Multifunctional fusion protein (cysN), Pseudomonas aeruginosa [A0A0H2ZGI7]

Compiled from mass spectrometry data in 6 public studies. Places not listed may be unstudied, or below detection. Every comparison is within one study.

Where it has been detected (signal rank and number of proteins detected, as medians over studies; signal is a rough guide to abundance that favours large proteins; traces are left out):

• cultured cells — no. 710 of 2400 (6 studies, 67 to 1000)

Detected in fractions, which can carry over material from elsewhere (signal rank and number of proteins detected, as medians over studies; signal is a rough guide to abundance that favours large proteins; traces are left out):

• cultured cells, polyphosphate granule-enriched pellet — no. 200 of 720 (1 study)

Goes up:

• Pseudomonas aeruginosa UCBPP-PA14 cells in MOPS minimal medium | nutrient-replete growth vs 48 h nitrogen starvation | 4.6x (n=4)